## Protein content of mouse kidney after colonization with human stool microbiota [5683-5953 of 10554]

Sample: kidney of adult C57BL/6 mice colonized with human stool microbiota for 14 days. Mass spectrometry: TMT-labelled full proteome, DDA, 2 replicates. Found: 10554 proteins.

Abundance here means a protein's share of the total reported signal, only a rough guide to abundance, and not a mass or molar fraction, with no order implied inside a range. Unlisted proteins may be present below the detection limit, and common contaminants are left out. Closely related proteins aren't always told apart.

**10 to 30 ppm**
Aaas, Aladin
Abca5, Cholesterol transporter ABCA5
Abcd4, Lysosomal cobalamin transporter ABCD4
Abl1, Tyrosine-protein kinase ABL1
Acan, Aggrecan core protein
Actg1, Actin, cytoplasmic 2
Adarb1, Double-stranded RNA-specific editase 1
Adck2, Uncharacterized aarF domain-containing protein kinase 2
Adgrb3, Adhesion G protein-coupled receptor B3
Aff4, AF4/FMR2 family member 4
Afg2b, ATPase family gene 2 protein homolog B
AI182371, Expressed sequence AI182371
Akap11, A kinase (PRKA) anchor protein 11
Aldh3b1, Aldehyde dehydrogenase family 3 member B1
Alkbh8, tRNA (carboxymethyluridine(34)-5-O)-methyltransferase ALKBH8
Angel2, Protein angel homolog 2
Apc2, Adenomatous polyposis coli protein 2
Aplp1, Amyloid beta precursor like protein 1
Arl6ip6, ADP-ribosylation factor-like protein 6-interacting protein 6
Atf1, Cyclic AMP-dependent transcription factor ATF-1
Atf2, Cyclic AMP-dependent transcription factor ATF-2
Atp6v0d2, V-type proton ATPase subunit d 2
Atp9b, Probable phospholipid-transporting ATPase IIB
Baiap3, BAI1-associated protein 3
Bco2, Carotenoid-cleaving dioxygenase, mitochondrial
Becn1, Beclin-1
Bicc1, Protein bicaudal C homolog 1
Bicd1, Protein bicaudal D homolog 1
Bod1, Biorientation of chromosomes in cell division protein 1
Brd7, Bromodomain-containing protein 7
Brd8, Bromodomain-containing protein 8
C1s1, Complement C1s-1 subcomponent
Camk1, Calcium/calmodulin-dependent protein kinase type 1
Casc3, Protein CASC3
Ccdc136, Coiled-coil domain-containing protein 136
Ccdc85a, Coiled-coil domain-containing protein 85A
Ccpg1, Cell cycle progression protein 1
Cd200, OX-2 membrane glycoprotein
Cdadc1, Cytidine and dCMP deaminase domain-containing protein 1
Cdk14, Cyclin-dependent kinase 14
Cdkn2c, Cyclin-dependent kinase 4 inhibitor C
Cds1, Phosphatidate cytidylyltransferase 1
Cep131, Centrosomal protein of 131 kDa
Cic, Protein capicua homolog
Cnot9, CCR4-NOT transcription complex subunit 9
Commd4, COMM domain-containing protein 4
Creld2, Protein disulfide isomerase Creld2
Crtc1, CREB-regulated transcription coactivator 1
Csf1r, Macrophage colony-stimulating factor 1 receptor
Ctsf, Cathepsin F
Cwc27, Spliceosome-associated protein CWC27 homolog
Cyp2j9, Cytochrome P450 CYP2J9
Cyp2u1, Cytochrome P450 2U1
Dcun1d4, DCN1-like protein 4
Depdc7, DEP domain-containing protein 7
Dgat1, Diacylglycerol O-acyltransferase 1
Dgcr8, Microprocessor complex subunit DGCR8
Dgkg, Diacylglycerol kinase gamma
Dhrs13, Dehydrogenase/reductase SDR family member 13
Dimt1, Dimethyladenosine transferase
Dph2, 2-(3-amino-3-carboxypropyl)histidine synthase subunit 2
Dpy30, Protein dpy-30 homolog
Ecd, Protein ecdysoneless homolog
Eef1akmt1, EEF1A lysine methyltransferase 1
Efnb1, Ephrin-B1
Eif2ak4, eIF-2-alpha kinase GCN2
Elovl1, Very long chain fatty acid elongase 1
Emc6, ER membrane protein complex subunit 6
Evc2, Limbin
Exosc1, Exosome complex component CSL4
Fam120b, Constitutive coactivator of peroxisome proliferator-activated receptor gamma
Fam13a, Protein FAM13A
Fam171a2, Protein FAM171A2
Fam177a1, Protein FAM177A1
Fam184a, Family with sequence similarity 184, member A
Fat2, Protocadherin Fat 2
Fcgr2, Low affinity immunoglobulin gamma Fc region receptor II
Fgd5, FYVE, RhoGEF and PH domain-containing protein 5
Fgf12, Fibroblast growth factor 12
Filip1l, Filamin A-interacting protein 1-like
Fitm2, Acyl-coenzyme A diphosphatase FITM2
Fkbp7, Peptidyl-prolyl cis-trans isomerase FKBP7
Fndc3b, Fibronectin type III domain-containing protein 3B
Folr1, Folate receptor alpha
Fra10ac1, Protein FRA10AC1 homolog
Frg1, Protein FRG1
Gab1, GRB2-associated-binding protein 1
Gca, Grancalcin
Gid8, Glucose-induced degradation protein 8 homolog
Gm3839, Glyceraldehyde-3-phosphate dehydrogenase
Gnal, Guanine nucleotide-binding protein G(olf) subunit alpha
Gnb4, Guanine nucleotide-binding protein subunit beta-4
Gnl2, Nucleolar GTP-binding protein 2
Gnl3l, Guanine nucleotide-binding protein-like 3-like protein
Gpatch1, G patch domain-containing protein 1
Gpn1, GPN-loop GTPase 1
Gramd4, GRAM domain-containing protein 4
Grb14, Growth factor receptor-bound protein 14
Grm7, Metabotropic glutamate receptor 7
Gsdme, Gasdermin-E
Gsk3a, Glycogen synthase kinase-3 alpha
Gtf2e2, General transcription factor IIE subunit 2
Gyg1, Glycogenin-1
Hbb-y, Hemoglobin subunit epsilon-Y2
Hdac10, Polyamine deacetylase HDAC10
Hhatl, Protein-cysteine N-palmitoyltransferase HHAT-like protein
Hist2h2aa1, Histone H2A type 2-A
Hmg20a, High mobility group protein 20A
Hsd17b7, 3-keto-steroid reductase/17-beta-hydroxysteroid dehydrogenase 7
Ifi35, Interferon-induced 35 kDa protein homolog
Ifit3, Interferon-induced protein with tetratricopeptide repeats 3
Irak4, Interleukin-1 receptor-associated kinase 4
Itgb2, Integrin beta-2
Kat2b, Histone acetyltransferase KAT2B
Kcmf1, E3 ubiquitin-protein ligase KCMF1
Kctd10, BTB/POZ domain-containing adapter for CUL3-mediated RhoA degradation protein 3
Kctd12b, Potassium channel tetramerisation domain-containing 12b
Khdc4, KH homology domain-containing protein 4
Klhl9, Kelch-like protein 9
Ldlrap1, Low density lipoprotein receptor adapter protein 1
Lgi2, Leucine-rich repeat LGI family member 2
Lmtk3, Serine/threonine-protein kinase LMTK3
Lrrc41, Leucine-rich repeat-containing protein 41
Lsm12, Protein LSM12
Lyrm2, LYR motif-containing protein 2
Mapkapk3, MAP kinase-activated protein kinase 3
Mbnl1, Muscleblind-like protein 1
Mcc, Mutated in colorectal cancers
Med12, Mediator of RNA polymerase II transcription subunit 12
Med22, Mediator of RNA polymerase II transcription subunit 22
Med23, Mediator of RNA polymerase II transcription subunit 23
Med4, Mediator of RNA polymerase II transcription subunit 4
Men1, Menin
Mettl13, eEF1A lysine and N-terminal methyltransferase
Mettl15, 12S rRNA N(4)-cytidine methyltransferase METTL15
Mkrn2, E3 ubiquitin-protein ligase makorin-2
Mphosph8, M-phase phosphoprotein 8
Msto1, Protein misato homolog 1
Mtmr14, Phosphatidylinositol-3,5-bisphosphate 3-phosphatase MTMR14
Nckap1l, Nck-associated protein 1-like
Ncoa2, Nuclear receptor coactivator 2
Ncs1, Neuronal calcium sensor 1
Nfic, Nuclear factor 1 C-type
Nhsl1, NHS-like protein 1
Noc2l, Nucleolar complex protein 2 homolog
Nol3, Nucleolar protein 3
Nosip, Nitric oxide synthase-interacting protein
Nr2f6, Nuclear receptor subfamily 2 group F member 6
Nrbp1, Nuclear receptor-binding protein
Nsd3, Histone-lysine N-methyltransferase NSD3
Nsun6, tRNA (cytosine(72)-C(5))-methyltransferase NSUN6
Ntpcr, Cancer-related nucleoside-triphosphatase homolog
Nudcd2, NudC domain-containing protein 2
Nudt4, Diphosphoinositol polyphosphate phosphohydrolase 2
Otud6b, Deubiquitinase OTUD6B
P3h2, Prolyl 3-hydroxylase 2
Paqr9, Membrane progesterone receptor epsilon
Pex13, Peroxisomal membrane protein PEX13
Pfkfb4, 6-phosphofructo-2-kinase/fructose-2,6-bisphosphatase 4
Pgbd5, PiggyBac transposable element-derived protein 5
Pir, Pirin
Pnma8b, PNMA family member 8B
Pom121, Nuclear envelope pore membrane protein POM 121
Ppm1l, Protein phosphatase 1L
Ppp1r16b, Protein phosphatase 1 regulatory inhibitor subunit 16B
Praf2, PRA1 family protein 2
Prkd2, Serine/threonine-protein kinase D2
Psmb8, Proteasome subunit beta type-8
Pstpip2, Proline-serine-threonine phosphatase-interacting protein 2
Ptpn4, Tyrosine-protein phosphatase non-receptor type 4
Pyroxd1, Pyridine nucleotide-disulfide oxidoreductase domain-containing protein 1
Q91WD4, UPF0415 protein C7orf25 homolog
Rab27b, Ras-related protein Rab-27B
Rabl3, Rab-like protein 3
Ranbp6, Ran-binding protein 6
Rbfox2, RNA binding protein fox-1 homolog 2
Rbl2, Retinoblastoma-like protein 2
Rbm42, RNA-binding protein 42
Rcn3, Reticulocalbin-3
Rfc4, Replication factor C subunit 4
Rfesd, Rieske domain-containing protein
Rhob, Rho-related GTP-binding protein RhoB
Ring1, E3 ubiquitin-protein ligase RING1
Rnf139, E3 ubiquitin-protein ligase RNF139
Robo1, Roundabout homolog 1
Rybp, RING1 and YY1-binding protein
Sdad1, Protein SDA1 homolog
Secisbp2l, Selenocysteine insertion sequence-binding protein 2-like
Sel1l3, Protein sel-1 homolog 3
Selenoh, Selenoprotein H
Selenow, Selenoprotein W
Senp3, Sentrin-specific protease 3
Sergef, Secretion-regulating guanine nucleotide exchange factor
Setd7, Histone-lysine N-methyltransferase SETD7
Shb, SH2 domain-containing adapter protein B
Shc1, SHC-transforming protein 1
Shisa7, Protein shisa-7
Shroom3, Protein Shroom3
Sirt1, NAD-dependent protein deacetylase sirtuin-1
Slc12a4, Solute carrier family 12 member 4
Slc13a1, Solute carrier family 13 member 1
Slc15a4, Solute carrier family 15 member 4
Slc16a12, Monocarboxylate transporter 12
Slc22a19, Solute carrier family 22 member 19
Slc39a10, Zinc transporter ZIP10
Slc5a7, High affinity choline transporter 1
Slc5a9, Sodium/glucose cotransporter 4
Slc6a9, Sodium- and chloride-dependent glycine transporter 1
Slc9a2, Sodium/hydrogen exchanger 2
Slfn5, Schlafen family member 5
Smg8, Nonsense-mediated mRNA decay factor SMG8
Smyd5, Protein-lysine N-trimethyltransferase SMYD5
Snrpc, U1 small nuclear ribonucleoprotein C
Sowahc, Ankyrin repeat domain-containing protein SOWAHC
Speg, Striated muscle-specific serine/threonine-protein kinase
Spon1, Spondin-1
Srsf9, Serine/arginine-rich splicing factor 9
Stat2, Signal transducer and activator of transcription 2
Stk10, Serine/threonine-protein kinase 10
Stmn3, Stathmin-3
Sts, Steryl-sulfatase
Syk, Tyrosine-protein kinase SYK
Sytl4, Synaptotagmin-like protein 4
Tbc1d22a, TBC1 domain family member 22A
Tek, Angiopoietin-1 receptor
Tenm3, Teneurin-3
Terf2, Telomeric repeat-binding factor 2
Terf2ip, Telomeric repeat-binding factor 2-interacting protein 1
Tigar, Fructose-2,6-bisphosphatase TIGAR
Tmbim6, Bax inhibitor 1
Tmcc3, Transmembrane and coiled-coil domain protein 3
Tmem102, Transmembrane protein 102
Tmem201, Transmembrane protein 201
Tmem70, Transmembrane protein 70, mitochondrial
Tom1l1, TOM1-like protein 1
Top1mt, DNA topoisomerase I, mitochondrial
Tor1a, Torsin-1A
Trim12c, Tripartite motif-containing 12C
Trim33, E3 ubiquitin-protein ligase TRIM33
Trim65, E3 ubiquitin-protein ligase TRIM65
Trpv2, Transient receptor potential cation channel subfamily V member 2
Tsc22d4, TSC22 domain family protein 4
Ttn, Titin
Ttyh1, Protein tweety homolog 1
Tut4, Terminal uridylyltransferase 4
Txndc11, Thioredoxin domain-containing protein 11
Ubash3b, Ubiquitin-associated and SH3 domain-containing protein B
Ube3b, Ubiquitin-protein ligase E3B
Ubl7, Ubiquitin-like protein 7
Uevld, Ubiquitin-conjugating enzyme E2 variant 3
Ugt2b37, UDP-glucuronosyltransferase
Unc13c, Protein unc-13 homolog C
Uros, Uroporphyrinogen-III synthase
Usp3, Ubiquitin carboxyl-terminal hydrolase 3
Utp14a, U3 small nucleolar RNA-associated protein 14 homolog A
Vasn, Vasorin
Vezt, Vezatin
Vps26c, Vacuolar protein sorting-associated protein 26C
Vps37c, Vacuolar protein sorting-associated protein 37C
Wdr55, WD repeat-containing protein 55
Wwox, WW domain-containing oxidoreductase
Xpnpep2, Xaa-Pro aminopeptidase 2
Xpo6, Exportin-6
Xpr1, Solute carrier family 53 member 1
Xxylt1, Xyloside xylosyltransferase 1
Zbtb18, Zinc finger and BTB domain-containing protein 18
Zfr2, Zinc finger RNA-binding protein 2
Znf148, Zinc finger protein 148
Znf281, Zinc finger protein 281
Znf622, Cytoplasmic 60S subunit biogenesis factor ZNF622
Znf800, Zinc finger protein 800